# Aedes aegypti 5569738, Cytochrome b-c1 complex subunit 7 [Q5MM88]

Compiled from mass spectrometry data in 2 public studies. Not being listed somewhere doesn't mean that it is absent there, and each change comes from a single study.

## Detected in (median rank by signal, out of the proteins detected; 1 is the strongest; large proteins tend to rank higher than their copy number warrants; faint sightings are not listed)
  testis (Aedes aegypti with Wolbachia pipientis)	no. 580 of 2400 (1 study)
  larva	no. 400 of 860 (1 study)

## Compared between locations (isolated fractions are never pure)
  Aedes aegypti | early embryo vs testis | 4.2-fold lower (n=3)